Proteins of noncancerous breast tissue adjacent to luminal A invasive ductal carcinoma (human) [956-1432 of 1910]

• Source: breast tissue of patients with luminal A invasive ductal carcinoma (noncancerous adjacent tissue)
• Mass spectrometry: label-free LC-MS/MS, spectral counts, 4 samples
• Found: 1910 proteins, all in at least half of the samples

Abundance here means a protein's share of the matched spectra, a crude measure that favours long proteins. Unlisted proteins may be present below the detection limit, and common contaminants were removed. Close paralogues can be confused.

Gene name,Amount (%),Seen in
VPS35,0.018,4/4
PPP4C/PPP2CB/PPP2CA,0.018,3/4
RAC2/RAC3/RAC1,0.018,3/4
S100A8,0.018,3/4
FKBP1A,0.018,4/4
NDUFV1,0.018,4/4
EFHD2/EFHD1,0.018,4/4
UBE2L5/UBE2L3,0.018,3/4
NSFL1C,0.018,3/4
EIF2S1,0.018,4/4
PEA15,0.018,4/4
PDHA1,0.017,3/4
IGHV3-74/IGHV3-66/IGHV3-23/…,0.017,4/4
SUMF2,0.017,3/4
PHPT1,0.017,3/4
PSMD11,0.017,3/4
GLIPR2,0.017,3/4
USP14,0.017,3/4
FLOT1,0.017,3/4
MT-CO2,0.017,4/4
ACAT2,0.017,3/4
ETFB,0.017,4/4
EIF3H,0.017,4/4
SRPX,0.017,4/4
CD44,0.017,4/4
PSPC1,0.017,4/4
TUBB6,0.017,4/4
UBE2N/UBE2NL,0.017,4/4
DYNLL1,0.017,4/4
GNAS,0.017,3/4
RPL14,0.017,4/4
UQCRB,0.017,4/4
ARF4,0.017,4/4
SNRPD3,0.017,4/4
HDGFL3,0.017,3/4
PSMB8,0.016,3/4
CBR3/CBR1,0.016,3/4
APPL1,0.016,3/4
SNCG,0.016,3/4
GART,0.016,3/4
PADI2,0.016,3/4
PPT1,0.016,4/4
NDUFA9,0.016,4/4
CSNK2B,0.016,3/4
PAFAH1B2,0.016,4/4
MTAP,0.016,4/4
PUF60,0.016,4/4
TOLLIP,0.016,4/4
RPA3,0.016,4/4
ARPC1A,0.016,3/4
MMP2,0.016,4/4
SRP9,0.016,4/4
OLA1,0.016,4/4
PSMB4,0.016,4/4
BCAP31,0.016,3/4
MYDGF,0.016,3/4
CRABP1,0.016,2/4
CHDH,0.016,4/4
IGKV3D-20/IGKV3-20,0.016,4/4
IFI16,0.016,3/4
ATP6V1B1/ATP6V1B2,0.016,2/4
PSMC5,0.016,4/4
SRSF2,0.016,4/4
ALYREF,0.016,4/4
TMED10,0.016,4/4
LIMS1,0.016,4/4
CSTB,0.016,4/4
C2,0.016,4/4
CUTA,0.016,4/4
VWA5A,0.016,4/4
ATP2A1/ATP2A2,0.016,4/4
ANP32CP/ANP32A,0.016,4/4
DYNC1I2,0.016,4/4
C1QA,0.016,3/4
TSNAX,0.016,4/4
DYNLRB2/DYNLRB1,0.016,4/4
SLC25A1,0.016,4/4
NUCB1,0.016,4/4
TOP1/TOP1MT,0.016,3/4
SEPHS1,0.016,4/4
RAB6A/RAB39A/RAB6B,0.016,4/4
PAFAH1B3,0.016,4/4
PALLD,0.016,2/4
LANCL1,0.016,4/4
ASS1,0.016,4/4
POR,0.016,4/4
HCFC1,0.016,4/4
CAMK2B/CAMK2G/CAMK2A,0.016,3/4
CD109,0.016,3/4
TMED9,0.016,3/4
TGFB1I1,0.015,4/4
TRIM25,0.015,4/4
NAPA,0.015,4/4
GLA,0.015,3/4
GET3,0.015,4/4
LMAN2,0.015,4/4
CBX3,0.015,3/4
PYCARD,0.015,3/4
ACADS,0.015,3/4
RPL13A/RPL13AP3,0.015,3/4
CLTB,0.015,3/4
MZB1,0.015,4/4
RRAS,0.015,4/4
PREP,0.015,3/4
RAB5A,0.015,4/4
FKBP5,0.015,3/4
DCLK1,0.014,4/4
DST,0.014,3/4
IGHV3-15/IGHV3-73/IGHV3-72,0.014,4/4
OPA1,0.014,3/4
USP7,0.014,3/4
TPPP3,0.014,3/4
SBSPON,0.014,4/4
U2AF1,0.014,4/4
MATN2,0.014,4/4
ECI1,0.014,4/4
API5,0.014,3/4
TWF2,0.014,3/4
SSRP1,0.014,4/4
SAR1A/SAR1B,0.014,4/4
EIF4A2,0.014,3/4
LMCD1,0.014,3/4
GRB2,0.014,3/4
HDHD2,0.014,3/4
GALK1,0.014,4/4
DNM1L,0.014,3/4
PPP1R7,0.014,4/4
TACSTD2,0.014,4/4
APMAP,0.014,4/4
VPS4B/FIGNL1/VPS4A,0.014,3/4
HDLBP,0.014,4/4
APEH,0.014,4/4
ERH,0.014,3/4
RAB2A/RAB2B,0.014,4/4
ATP5PB,0.014,4/4
PSMD6,0.014,3/4
SMC3,0.014,3/4
RHOQ/RAC3/CDC42/…,0.014,2/4
AKR1C4/AKR1C3,0.014,2/4
CRKL,0.014,2/4
SMARCA2/SMARCA4,0.014,4/4
RPS27,0.014,3/4
NDUFAF2,0.014,3/4
SNX1,0.014,3/4
LSM4,0.014,3/4
SLC25A3,0.014,4/4
ADIRF,0.014,4/4
FDPS,0.014,3/4
OTUB1,0.014,4/4
HEXA,0.014,4/4
MOGS,0.014,4/4
MYO1B,0.014,4/4
NDUFS5,0.014,3/4
KLKB1,0.014,4/4
RPL34,0.014,4/4
RNPS1,0.013,4/4
KIF5B,0.013,3/4
CYB5R1,0.013,4/4
PARVA,0.013,3/4
YWHAH,0.013,4/4
RPS26/RPS26P11,0.013,4/4
NACA/NACA4P,0.013,4/4
ATP1B1,0.013,4/4
GGCT,0.013,3/4
EWSR1,0.013,4/4
LXN,0.013,4/4
SMARCC2,0.013,3/4
CNN3,0.013,4/4
HPRT1,0.013,4/4
MPI,0.013,3/4
ETHE1,0.013,4/4
EIF1B/EIF1,0.013,3/4
DBN1,0.013,3/4
HPCAL1/NCALD/HPCA,0.013,3/4
CD9,0.013,4/4
TXNRD1,0.013,4/4
ACOT9,0.013,3/4
STT3A,0.013,4/4
ITIH5,0.013,3/4
SEPTIN10,0.013,4/4
PDS5B,0.013,3/4
PLPBP,0.013,3/4
IARS1,0.013,4/4
C1QC,0.013,4/4
TRA2B,0.013,4/4
SNX5,0.013,4/4
CZIB,0.013,3/4
MARS1,0.013,4/4
G3BP1,0.013,4/4
F12,0.013,4/4
KHDRBS1,0.013,3/4
TFG,0.013,4/4
IGHV6-1,0.013,4/4
LEMD2,0.013,4/4
PSMB6,0.013,4/4
ATP5MF,0.013,4/4
EIF6,0.013,4/4
RANBP1,0.013,4/4
DEFA1/DEFA3,0.013,4/4
IGKV3D-11/IGKV3-11,0.013,3/4
DEK,0.013,3/4
S100A1,0.013,4/4
CTTN,0.013,3/4
RDX,0.013,4/4
MT2A/MT1E/MT1G/…,0.013,3/4
CDC42,0.013,2/4
LHPP,0.012,3/4
ENDOD1,0.012,3/4
GBE1,0.012,3/4
SNRNP70,0.012,4/4
EIF4A3,0.012,4/4
COL2A1,0.012,4/4
SERPINA6,0.012,3/4
PAPLN,0.012,3/4
HPR,0.012,3/4
ISLR,0.012,3/4
SRM,0.012,4/4
RPS28,0.012,4/4
HSD17B12,0.012,4/4
PSMD5,0.012,3/4
MAMDC2,0.012,3/4
PTK7,0.012,4/4
RALA,0.012,4/4
IGKV2-24,0.012,4/4
PSMD7,0.012,4/4
CLTA,0.012,3/4
PSMB2,0.012,3/4
EIF4H,0.012,3/4
SNX9,0.011,2/4
FAU,0.011,4/4
SCRN1,0.011,4/4
SEC61B,0.011,4/4
ARL3,0.011,4/4
TPD52L2,0.011,4/4
DHRS7,0.011,4/4
PRXL2A,0.011,3/4
SEC23B,0.011,4/4
TOR1AIP1,0.011,3/4
NDRG1,0.011,4/4
CTSZ,0.011,4/4
RPL36A/RPL36AL,0.011,3/4
PSMD13,0.011,3/4
PROS1,0.011,4/4
PLXNB2,0.011,4/4
STXBP3,0.011,3/4
IGLV1-51,0.011,3/4
ATP6V1E1,0.011,3/4
XPNPEP1,0.011,3/4
PTGIS,0.011,3/4
OAT,0.011,4/4
HEBP1,0.011,3/4
NIPSNAP1,0.011,3/4
CDC5L,0.011,4/4
PYGL,0.011,4/4
GNA11,0.011,3/4
PSMF1,0.011,4/4
RAB1C/RAB1B,0.011,4/4
LSM3,0.011,4/4
TARDBP,0.011,4/4
FIS1,0.011,4/4
RPL28,0.011,4/4
ANG,0.011,4/4
ACP1,0.011,4/4
MFAP2,0.011,3/4
SPON1,0.011,3/4
EIF3L,0.011,4/4
LSM8,0.011,3/4
PRKAR2B,0.011,3/4
RPA2,0.011,3/4
IGKV3D-15/IGKV3D-7/IGKV3-15,0.011,4/4
GAR1,0.011,3/4
IGKV1-5,0.011,3/4
RECQL,0.011,4/4
PSMD12,0.011,3/4
LONP1,0.011,3/4
VBP1,0.011,3/4
NAPRT,0.011,3/4
CD14,0.011,3/4
EIF5,0.011,3/4
PCCB,0.011,3/4
CHID1,0.011,4/4
PDLIM3,0.01,4/4
SLC25A6,0.01,3/4
LIMA1,0.01,4/4
ECHDC1,0.01,3/4
AHCYL1/AHCYL2,0.01,3/4
IGLV1-44/IGLV1-47,0.01,4/4
COTL1,0.01,3/4
DDX5,0.01,4/4
PITPNB,0.01,3/4
TNKS1BP1,0.01,4/4
PCBD1,0.01,3/4
NAXE,0.01,4/4
NRAS/HRAS/KRAS,0.01,3/4
FBXO2,0.01,4/4
GPX4,0.01,4/4
PAICS,0.01,3/4
FAH,0.01,3/4
GYG1,0.01,3/4
SLC25A24,0.01,4/4
ACSL4/ACSL3,0.0097,2/4
PCBP2,0.0097,2/4
SGSH,0.0097,2/4
STOML2,0.0096,3/4
UBE2V1/UBE2V2,0.0096,4/4
EIF3F,0.0096,3/4
ISOC2,0.0096,3/4
DNAJB1,0.0096,4/4
PABPC4,0.0096,3/4
SFXN3,0.0096,4/4
SNRPA1,0.0096,4/4
HARS1/HARS2,0.0096,3/4
MAGOH/MAGOHB,0.0096,4/4
NDUFS8,0.0096,3/4
RSL1D1,0.0096,4/4
SSR1,0.0095,3/4
UBTF,0.0095,3/4
SRSF4/SRSF5/SRSF6,0.0095,4/4
PCCA,0.0095,3/4
ADAR,0.0095,4/4
LAMP1,0.0095,4/4
PITPNA,0.0095,4/4
C6,0.0095,2/4
ADK,0.0095,2/4
RPL37AP8/RPL37A,0.0095,2/4
EIF3E,0.0095,2/4
FAM120A,0.0095,2/4
RHOG,0.0095,2/4
FTL,0.0095,2/4
CORO1C,0.0095,2/4
CALD1,0.0095,2/4
NUDT5,0.0095,2/4
IGKV1-27/IGKV1-8/IGKV1-9,0.0095,2/4
NUBP2,0.0095,2/4
PFDN5,0.0095,2/4
LIPE,0.0094,3/4
IGHV3-9/IGHV3-43D,0.0094,3/4
NHLRC2,0.0093,3/4
NDUFA2,0.0093,4/4
TMED2,0.0093,3/4
GLG1,0.0093,4/4
CTBP2/CTBP1,0.0093,3/4
PSMA3,0.0093,4/4
FAM98B,0.0093,3/4
DSC2,0.0093,3/4
POGLUT3,0.0093,4/4
ZNF512,0.0093,3/4
USO1,0.0093,3/4
TAF15,0.0093,3/4
ACTR1B,0.0093,4/4
DPP3,0.0093,3/4
TIMM13,0.0093,3/4
DNAJA2,0.0093,3/4
NME1,0.0093,3/4
PSMD8,0.0093,3/4
DENR,0.0093,3/4
MYL1/MYL3,0.0093,4/4
DNPH1,0.0093,3/4
S100A16,0.0093,3/4
TOP2A/TOP2B,0.0093,3/4
PGRMC2,0.0093,3/4
TAX1BP3,0.0093,3/4
SRSF9,0.0093,3/4
SPR,0.0092,2/4
PGM5,0.0092,2/4
GNAQ,0.0092,2/4
COPS4,0.0092,2/4
BLVRA,0.0092,2/4
ERAP1,0.0092,2/4
SCFD1,0.0092,2/4
SYNPO2,0.0092,2/4
PSMD4,0.0092,2/4
TTLL12,0.0089,3/4
GSTM1,0.0089,3/4
ATP5F1E/ATP5F1EP2,0.0089,3/4
TST,0.0089,3/4
ESYT2,0.0089,3/4
MAT2A,0.0089,3/4
ISOC1,0.0089,4/4
PRMT1,0.0089,3/4
FGF2,0.0089,3/4
HSD17B4,0.0089,4/4
EXOC2,0.0088,3/4
SF3B6,0.0088,3/4
FAHD1,0.0088,3/4
NT5C,0.0088,3/4
MCCC2,0.0087,3/4
AIP,0.0087,3/4
HSP90AB2P,0.0087,3/4
VDAC3,0.0087,3/4
IGHV1-69D/IGHV1-3/IGHV1-69/…,0.0087,3/4
SNRPE,0.0087,4/4
SERPINB6,0.0087,3/4
SH3GL1,0.0087,3/4
LGALS7,0.0087,3/4
POLR2E,0.0087,3/4
BIN1,0.0087,4/4
NPC2,0.0087,3/4
RPRD1B,0.0086,3/4
METAP1,0.0086,3/4
ISYNA1,0.0086,3/4
MAP1S,0.0086,3/4
IGLV3-16/IGLV3-25/IGLV3-27,0.0086,3/4
ROCK2,0.008,3/4
RNASET2,0.008,4/4
IGHV5-51,0.008,4/4
SURF4,0.008,4/4
HMCN1,0.008,3/4
PTGFRN,0.008,3/4
ARF6,0.008,4/4
ANKFY1,0.008,3/4
MGLL,0.008,4/4
COPZ1,0.008,3/4
NDUFB10,0.008,4/4
PC,0.008,3/4
BTF3,0.008,3/4
ADAM10,0.008,3/4
ARL8A/ARL8B,0.008,4/4
CD163,0.008,3/4
LAMC2,0.008,3/4
ITGAV,0.008,4/4
H2AX/H2AC1,0.008,4/4
DDX6,0.008,4/4
RBM8A,0.008,4/4
ACADSB,0.008,3/4
HIBCH,0.008,4/4
MTCH2,0.008,3/4
OSBP/OSBP2,0.0079,3/4
NDUFA10,0.0079,3/4
RAB5B,0.0079,3/4
LTBP2,0.0079,3/4
MAOA,0.0079,4/4
RAB21,0.0079,3/4
PLTP,0.0079,3/4
ELOB,0.0079,3/4
SNRPC,0.0079,3/4
ATP5ME,0.0079,3/4
PSMB3,0.0078,3/4
FLOT2,0.0078,4/4
DAZAP1,0.0078,3/4
TPD52,0.0078,4/4
RBM14,0.0078,3/4
SPCS2,0.0078,4/4
EIF2S3,0.0078,4/4
COPS2,0.0078,3/4
EML4,0.0078,3/4
PSMB7,0.0078,3/4
SF3B1,0.0078,3/4
NFIB,0.0078,4/4
GBP1/GBP2,0.0078,4/4
CPPED1,0.0078,4/4
PSMD14,0.0078,3/4
NPTN,0.0078,3/4
TUBA3C/TUBA3D/TUBA3E/…,0.0078,3/4
PSMD9,0.0078,3/4
RCC1,0.0078,4/4
COX6C,0.0078,4/4
SLC25A12,0.0078,3/4
ENO2,0.0078,4/4
SUMO3/SUMO2/SUMO4,0.0077,3/4
GNG2,0.0077,4/4
AQP1,0.0077,4/4
THUMPD1,0.0077,3/4
VPS13C,0.0077,3/4
TJP1,0.0077,3/4
SEPTIN8,0.0077,4/4
ITGB6,0.0077,4/4
IDH3A,0.0077,3/4
DPYSL5,0.0077,3/4
DAB2,0.0077,3/4
NDUFB4,0.0077,4/4
IGHV3-49,0.0077,3/4
SF3A2,0.0077,4/4
RAB13/RAB10,0.0077,3/4
TMED7,0.0077,4/4
ANP32E,0.0077,3/4
DES,0.0077,3/4